# Aquaporin-3 (AQP3), Homo sapiens

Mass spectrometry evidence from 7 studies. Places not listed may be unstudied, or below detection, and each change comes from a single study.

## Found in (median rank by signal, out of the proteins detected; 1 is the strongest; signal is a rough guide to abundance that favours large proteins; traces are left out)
• bronchial epithelial cells  rank 1100 of 3700 (1 study)
• skin  rank 2800 of 5200 (1 study)
• esophagus  rank 3300 of 6000 (1 study)

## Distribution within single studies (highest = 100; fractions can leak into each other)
• upper aerodigestive tract cancer cell lines 100, esophagus cancer cell lines 24, pleura cancer cell lines 9, pancreas cancer cell lines 8, down to endometrium cancer cell lines 4
• SK-BR-3 cells 100, HCC1937 cells 49, HCC70 cells 43, LCC2 cells 37, down to HCC1954 cells 32

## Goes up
• day 17 of differentiation vs day 0 [human induced pluripotent stem cells differentiated into keratinocytes in culture]: quantified only in Day 17 (n=5)
• day 9 of differentiation vs day 0 iPSCs [human Ff-I01 iPSCs differentiated into hepatocyte-like cells in 2D culture]: 1.5× (n=3)
• day 11 of differentiation vs day 0 iPSCs [human Ff-I01 iPSCs differentiated into hepatocyte-like cells in 2D culture]: 8.5× (n=3)
• day 13 of differentiation vs day 0 iPSCs [human Ff-I01 iPSCs differentiated into hepatocyte-like cells in 2D culture]: 30× (n=3)
• day 17 of differentiation vs day 0 iPSCs [human Ff-I01 iPSCs differentiated into hepatocyte-like cells in 2D culture]: 15× (n=2)
• day 21 of differentiation vs day 0 iPSCs [human Ff-I01 iPSCs differentiated into hepatocyte-like cells in 2D culture]: 6.9× (n=3)